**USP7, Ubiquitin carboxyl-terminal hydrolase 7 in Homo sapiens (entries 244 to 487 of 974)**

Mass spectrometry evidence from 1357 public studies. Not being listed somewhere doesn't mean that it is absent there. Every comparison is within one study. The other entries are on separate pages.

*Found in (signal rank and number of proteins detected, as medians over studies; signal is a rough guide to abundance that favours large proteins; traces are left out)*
• T-REx-293 cells; #930 of 7100 (2 studies, 540 to 1300)
• conventional CD4+ T cells; #600 of 3000 (1 study)
• Ramos cells; #740 of 4500 (5 studies, 600 to 1700)
• PNT1A cells; #810 of 5300 (1 study)
• A1847 cells; #740 of 4400 (1 study)
• intracellular in epithelial cells (Pseudomonas aeruginosa with Homo sapiens); #720 of 4200 (1 study)
• cerebral organoids; #850 of 5700 (8 studies, middle half 730 to 1000)
• cortical plate; #570 of 2600 (1 study)
• HEK293T cells; #820 of 5200 (47 studies, middle half 680 to 1100)
• LM3 cells; #820 of 5300 (1 study)
• iPSC-derived neural stem cells (Homo sapiens with Dengue virus); #440 of 1500 (1 study)
• H441 cells; #990 of 7600 (3 studies, 820 to 1500)
• OCI-AML2 cells; #830 of 5200 (2 studies, 770 to 880)
• SK-MEL-2 cells; #1000 of 8000 (1 study)
• dermal microvascular endothelial cells; #940 of 6700 (2 studies, 380 to 1500)
• low-density neutrophils; #660 of 3200 (1 study)
• umbilical cord blood; #540 of 2200 (1 study)
• ChiPS4 cells; #720 of 3900 (1 study)
• induced neurons; #880 of 5900 (5 studies, 28 to 1700)
• pancreatic cancer cells; #920 of 6300 (3 studies, 590 to 960)
• HPAC cells; #910 of 6100 (1 study)
• MDA-MB-468 cells; #870 of 5600 (5 studies, 560 to 1300)
• OMM2.3 cells; #670 of 3300 (1 study)
• CD3+ T cells; #650 of 3100 (1 study)
• iPSC-derived neurons; #960 of 6800 (6 studies, 370 to 1800)
• RERF-LC-KJ cells; #670 of 3300 (1 study)
• H4 cells; #840 of 5100 (1 study)
• hippocampal graft (Homo sapiens with Mus musculus); #1000 of 7600 (1 study)
• LNCaP AI cells; #970 of 6700 (1 study)
• pericytes; #950 of 6500 (1 study)
• LNCaP cells; #840 of 5000 (8 studies, middle half 600 to 1000)
• astrocytes (Homo sapiens with Human immunodeficiency virus 1 with Severe acute respiratory syndrome coronavirus 2); #890 of 5600 (1 study)
• trophectoderm-like cells; #1100 of 8600 (1 study)
• iPSC-derived cardiomyocyte differentiation culture; #790 of 4400 (1 study)
• bone marrow plasma cells; #840 of 4900 (2 studies, 270 to 1400)
• regulatory T cells; #670 of 3100 (1 study)
• MCF7 cells; #780 of 4200 (36 studies, middle half 420 to 1100)
• ovarian tumor; #1000 of 7300 (3 studies, 730 to 2000)
• UM-UC-3 cells; #780 of 4100 (2 studies, 600 to 950)
• dentate gyrus; #850 of 4900 (1 study)
• SW48 cells; #700 of 3400 (1 study)
• H9 embryonic stem cells; #820 of 4600 (1 study)
• EBC-1 cells; #860 of 5000 (2 studies, 830 to 880)
• diffuse intrinsic pontine glioma cells; #620 of 2600 (1 study)
• HLE-B3 cells; #830 of 4600 (1 study)
• HaCaT cells; #850 of 4900 (6 studies, 380 to 1400)
• SW1990 cells; #1000 of 7000 (1 study)
• activated CD4+ T cells; #720 of 3400 (1 study)
• HEK293 cells; #930 of 5700 (50 studies, middle half 630 to 1200)
• U-87 MG cells; #880 of 5200 (4 studies, 530 to 1500)
• HSMM-C3 cells; #790 of 4100 (1 study)
• neural stem cell spheroids; #630 of 2600 (1 study)
• Ishikawa cells; #900 of 5400 (2 studies, 560 to 1200)
• HL-60 cells; #760 of 3800 (5 studies, 250 to 2400)
• A-498 cells; #900 of 5300 (2 studies, 600 to 1200)
• luminal progenitor cells; #940 of 5800 (1 study)
• SEM cells; #1100 of 8100 (1 study)
• iPSC-derived myoblasts; #940 of 5700 (1 study)
• iPSC-derived neural stem cells; #480 of 1500 (1 study)
• LPS141 cells; #1100 of 8200 (1 study)
• EA.hy926 cells; #1100 of 7900 (2 studies, 1000 to 1200)
• prefrontal cortex; #890 of 5100 (2 studies, 700 to 1100)
• coronary artery smooth muscle cells; #800 of 4000 (1 study)
• ARPE-19 cells; #1000 of 6600 (2 studies, 600 to 1400)
• ventricular zone; #640 of 2600 (1 study)
• SU-DIPGXIII cells; #640 of 2600 (1 study)
• liver sinusoidal endothelial cells; #1000 of 6800 (1 study)
• naive B cells; #720 of 3300 (2 studies, 600 to 850)
• colorectal tumor; #800 of 4000 (5 studies, 730 to 1600)
• SK-BR-3 cells; #940 of 5600 (3 studies, 290 to 2400)
• iPSC-derived podocytes; #740 of 3400 (1 study)
• mobilized peripheral blood CD34+ cells; #1200 of 8300 (1 study)
• MelJuSo cells; #900 of 5000 (2 studies, 710 to 1100)
• ERα-CALUX cells; #870 of 4700 (1 study)
• sperm; #730 of 3300 (8 studies, middle half 590 to 820)
• Caco-2 cells (Homo sapiens with Severe acute respiratory syndrome coronavirus 2); #910 of 5100 (4 studies, 640 to 920)
• astrocytes (Homo sapiens with Severe acute respiratory syndrome coronavirus 2); #950 of 5600 (1 study)
• induced regulatory T cells; #760 of 3500 (1 study)
• HPB-ALL cells; #730 of 3200 (1 study)
• valve interstitial cells; #1100 of 7600 (1 study)
• Caco-2 cells; #930 of 5200 (5 studies, 620 to 1500)
• breast cell lines; #620 of 2300 (1 study)
• retina; #830 of 4100 (2 studies, 370 to 1300)
• colorectal cancer organoids; #1000 of 6200 (3 studies, 130 to 1200)
• midbrain organoids; #860 of 4400 (2 studies, 690 to 1000)
• iPSC-derived microglia; #1100 of 6700 (2 studies, 820 to 1300)
• Flp-In 293 cells; #1100 of 7700 (1 study)
• Huh7 cells (Homo sapiens with Severe acute respiratory syndrome coronavirus 2); #1000 of 5900 (2 studies, 820 to 1200)
• osteoblasts; #1100 of 7100 (1 study)
• Flp-In T-REx 293 cells; #1200 of 8300 (1 study)
• prostate cancer organoids; #1100 of 7100 (1 study)
• pericytes (Homo sapiens with Human immunodeficiency virus 1 with Severe acute respiratory syndrome coronavirus 2); #1100 of 6500 (1 study)
• NT2 cells; #1000 of 6100 (2 studies, 760 to 1300)
• SeAx cells; #780 of 3500 (1 study)
• HCT-15 cells; #980 of 5400 (1 study)
• HT-1080 cells; #950 of 5000 (5 studies, 400 to 2200)
• organotypic epidermis; #1100 of 6700 (1 study)
• LNCaP-abl cells; #580 of 1900 (1 study)
• Kasumi-1 cells; #900 of 4500 (3 studies, 850 to 1000)
• colon mucosa; #820 of 3700 (4 studies, 680 to 880)
• vertebra bone marrow; #990 of 5400 (1 study)
• intestinal epithelial cell monolayers; #990 of 5500 (1 study)
• A549 cells (Homo sapiens with Severe acute respiratory syndrome coronavirus 2); #860 of 4100 (4 studies, 550 to 1600)
• telencephalic organoids; #1000 of 5900 (1 study)
• 92-1 cells; #730 of 2900 (1 study)
• SK-N-BE(2) cells; #1100 of 6600 (2 studies, 560 to 1600)
• transplanted colon organoids; #930 of 4700 (1 study)
• hematopoietic stem cells; #800 of 3500 (1 study)
• VM-Cub-1 cells; #660 of 2400 (1 study)
• pericytes (Homo sapiens with Severe acute respiratory syndrome coronavirus 2); #1100 of 6500 (1 study)
• A431 cells; #1100 of 6200 (4 studies, 790 to 1600)
• HSC-6 cells; #780 of 3200 (1 study)
• MO3.13 cells; #590 of 1800 (4 studies, 340 to 1100)
• CD4+ CAR-T cells; #980 of 5100 (1 study)
• HSB-2 cells; #790 of 3300 (1 study)
• MRC-5 cells; #940 of 4700 (2 studies, 790 to 1100)
• SW1710 cells; #690 of 2500 (1 study)
• CD8+ T cells; #700 of 2600 (3 studies, 660 to 1000)
• SKOV3-IP1 cells; #1100 of 6300 (1 study)
• NCI-H1975 cells; #1000 of 5500 (2 studies, 900 to 1100)
• adipose tissue mast cells; #750 of 3000 (1 study)
• HEK293T cells (Homo sapiens with Severe acute respiratory syndrome coronavirus 2); #1000 of 5200 (1 study)
• neural stem cells; #1300 of 8400 (2 studies, 1200 to 1300)
• SK-MEL-28 cells; #1200 of 7000 (2 studies, 800 to 1500)
• leukemic stem/progenitor cells; #1200 of 7800 (1 study)
• iPSC-derived endothelial cells; #1100 of 6700 (1 study)
• skin tumor; #1100 of 6500 (1 study)
• hESC-derived organoids; #1200 of 7200 (1 study)
• BPH1 cells; #560 of 1600 (1 study)
• A375R cells; #1100 of 5600 (1 study)
• colon cancer cells; #1100 of 6100 (1 study)
• trophoblast stem cells; #1000 of 5200 (2 studies, 650 to 1400)
• NB1 cells; #1300 of 8300 (2 studies, 440 to 2100)
• WPMY-1 cells; #780 of 3100 (1 study)
• BLM cells; #1200 of 7700 (1 study)
• Huh7 cells; #1200 of 7300 (10 studies, middle half 950 to 1500)
• LUHMES cells; #980 of 4700 (2 studies, 710 to 1200)
• MV4-11 cells; #1100 of 6300 (6 studies, 520 to 1700)
• SW480 cells; #1100 of 6500 (9 studies, middle half 820 to 1400)
• patient-derived tumoroids; #1200 of 6600 (1 study)
• N/TERT keratinocytes; #980 of 4700 (1 study)
• MOLT-16 cells; #830 of 3400 (1 study)
• C-28/I2 cells; #890 of 3800 (1 study)
• SiHa cells (Homo sapiens with Human papillomavirus type 16); #900 of 3900 (1 study)
• C1R cells; #680 of 2200 (1 study)
• PC-3 and PC-3M cells; #740 of 2600 (1 study)
• reticulocytes; #490 of 1200 (1 study)
• colon organoids; #840 of 3300 (3 studies, 350 to 940)
• CD4+ T cells; #1000 of 5200 (4 studies, 610 to 1300)
• DAOY cells; #1100 of 5900 (2 studies, 1000 to 1200)
• choroid plexus organoids; #1200 of 6300 (1 study)
• CHME3 cells; #900 of 3800 (1 study)
• HUVEC-CS cells; #1100 of 5900 (1 study)
• NCI-H292 cells; #660 of 2000 (1 study)
• SK-MEL-147 cells; #1300 of 8000 (1 study)
• RD cells (Homo sapiens with Enterovirus A71); #750 of 2600 (1 study)
• epithelium overlying fibroblastic foci; #740 of 2500 (1 study)
• BE(2)-C cells; #1100 of 5400 (2 studies, 860 to 1300)
• HEK293 Flp-In cells; #1400 of 8400 (1 study)
• T cells; #900 of 3700 (7 studies, 540 to 1200)
• soleus muscle; #1000 of 4700 (2 studies, 490 to 1500)
• lung; #940 of 4000 (8 studies, middle half 770 to 1200)
• NCI-H2030 cells; #1200 of 6500 (2 studies, 1000 to 1400)
• Huh1 cells; #1100 of 5900 (2 studies, 430 to 1800)
• neural progenitor cells; #940 of 4000 (6 studies, 140 to 1100)
• lung tumor; #1000 of 4700 (5 studies, 550 to 2100)
• SH-SY5Y cells; #1300 of 7100 (15 studies, middle half 710 to 1400)
• heart left ventricle; #1200 of 6800 (2 studies, 920 to 1500)
• Expi293F cells; #870 of 3400 (1 study)
• entorhinal cortex; #1000 of 4800 (1 study)
• dermal lymphatic endothelial cells; #1000 of 4600 (1 study)
• bronchial epithelial cells (Homo sapiens with Severe acute respiratory syndrome coronavirus 2); #1100 of 5400 (1 study)
• C3A cells; #880 of 3400 (1 study)
• CHLA-266 cells; #790 of 2700 (1 study)
• ovarian carcinoma; #1000 of 4400 (1 study)
• H460 cells; #1000 of 4800 (2 studies, 960 to 1100)
• neuroblastoma cells; #790 of 2700 (2 studies, 660 to 920)
• BT12 cells; #730 of 2400 (1 study)
• OKF6/TERT1 cells; #980 of 4100 (1 study)
• hCMEC/D3 cells; #1100 of 5500 (2 studies, 900 to 1400)
• MKN cells; #720 of 2200 (1 study)
• stratum corneum; #900 of 3500 (1 study)
• hTERT-BJ-5ta fibroblasts; #730 of 2300 (1 study)
• LN-18 cells; #730 of 2300 (1 study)
• skin mast cells; #830 of 2900 (1 study)
• PC-3 cells; #1200 of 5800 (10 studies, middle half 950 to 1700)
• monocytes (Homo sapiens with Zika virus); #820 of 2800 (1 study)
• stem cell-derived cardiomyocyte aggregates; #970 of 4000 (1 study)
• umbilical vein endothelial cells; #1200 of 5600 (4 studies, 520 to 1900)
• bone marrow mesenchymal stem cells; #1100 of 5500 (2 studies, 760 to 1500)
• small airway; #790 of 2600 (1 study)
• MFM223 and MDA-MB-231 cells; #1300 of 6900 (1 study)
• pancreatic stellate cells; #1000 of 4200 (1 study)
• KM12 cells; #1200 of 5500 (2 studies, 1000 to 1300)
• iPSC-derived astrocytes (Homo sapiens with JC polyomavirus); #1400 of 7600 (1 study)
• intermediate monocytes; #1000 of 4100 (1 study)
• breast tumor; #1000 of 4100 (7 studies, 970 to 1600)
• BT-20 cells; #1200 of 6000 (2 studies, 690 to 1800)
• SK-N-SH cells (Homo sapiens with Severe acute respiratory syndrome coronavirus 2); #1100 of 4600 (1 study)
• articular chondrocytes; #1400 of 7200 (1 study)
• LN-229 cells; #710 of 2000 (2 studies, 500 to 910)
• MIA PaCa-2 cells; #1100 of 5200 (12 studies, middle half 800 to 1300)
• IGROV1 cells; #1200 of 5200 (1 study)
• DLD-1 cells; #990 of 3800 (9 studies, middle half 860 to 1300)
• AGS cells; #1200 of 5300 (3 studies, 1100 to 1500)
• bone marrow leukemic blasts; #750 of 2200 (1 study)
• HPNE cells; #1100 of 4900 (1 study)
• bronchial epithelial cells (Homo sapiens with Severe acute respiratory syndrome-related coronavirus); #1200 of 5400 (1 study)
• pancreatic islets; #1100 of 4700 (3 studies, 910 to 1100)
• AMO-1 cells; #1000 of 3900 (2 studies, 680 to 1300)
• SaOS-2 cells; #1200 of 5400 (2 studies, 710 to 1700)
• AC16 cells; #1300 of 6500 (2 studies, 1100 to 1500)
• teratoma; #940 of 3400 (1 study)
• glioma stem cells; #1400 of 7000 (3 studies, 1300 to 1400)
• SCC-25 cells; #930 of 3300 (1 study)
• HMC3 cells; #1500 of 8100 (2 studies, 1400 to 1500)
• SUP-T1 cells; #850 of 2700 (2 studies, 630 to 1100)
• MD55A3 cells; #1400 of 7700 (1 study)
• HUVEC; #1300 of 6300 (6 studies, 670 to 2100)
• HCC827 cells; #1100 of 4500 (2 studies, 640 to 1600)
• SK-OV-3 cells; #1100 of 4400 (4 studies, 580 to 2300)
• RH36 cells; #1100 of 4300 (1 study)
• paraganglioma; #970 of 3500 (1 study)
• AC16 cells (Homo sapiens with Severe acute respiratory syndrome coronavirus 2); #1100 of 4400 (1 study)
• OV231 cells; #1400 of 7200 (1 study)
• HFF-1 cells (Homo sapiens with Human betaherpesvirus 5); #1200 of 5100 (1 study)
• pancreatic tumor; #1500 of 7600 (3 studies, 940 to 1700)
• mesenchymal stem cells; #1300 of 6300 (3 studies, 570 to 1500)
• NLF cells; #1000 of 3600 (1 study)
• A2780 cells; #1300 of 6100 (4 studies, 740 to 1600)
• SGBS preadipocytes; #860 of 2600 (1 study)
• DU145 cells; #1300 of 6200 (2 studies)
• fibroblasts; #1300 of 5700 (6 studies, 490 to 2100)
• limbal epithelial stem cells; #1100 of 4100 (1 study)
• liver metastasis; #1400 of 7000 (1 study)
• NCI-H838 cells; #950 of 3100 (1 study)
• endothelial colony forming cells; #1500 of 8300 (1 study)
• NUGC cells; #800 of 2200 (1 study)
• Panc-1 cells; #1300 of 5600 (8 studies, middle half 1100 to 1500)
• MDA-MB-231 cells; #1200 of 4800 (32 studies, middle half 730 to 1500)
• CA1 region of hippocampus; #1200 of 5300 (1 study)
• SK-N-SH cells (Homo sapiens with West Nile virus); #970 of 3200 (1 study)
• aortic endothelial cells; #1300 of 6100 (2 studies, 1000 to 1700)
• brain microvascular endothelial cells; #1200 of 4900 (5 studies, 950 to 1300)